== Xenopus tropicalis glo1, Lactoylglutathione lyase ==

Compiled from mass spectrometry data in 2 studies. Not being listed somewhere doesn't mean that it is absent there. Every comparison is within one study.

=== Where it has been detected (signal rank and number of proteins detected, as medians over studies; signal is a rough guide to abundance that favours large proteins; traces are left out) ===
back skin | #510 of 2100 (1 study)
toe tip | #670 of 2300 (1 study)
embryo | #740 of 1900 (1 study)
toe tip with claw | #970 of 2100 (1 study)

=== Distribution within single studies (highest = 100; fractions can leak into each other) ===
back skin 100, toe tip 66, toe tip with claw 36

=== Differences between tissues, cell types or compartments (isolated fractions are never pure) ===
Xenopus tropicalis; clawed inner toe tips vs back skin: 2.5× lower (n=3)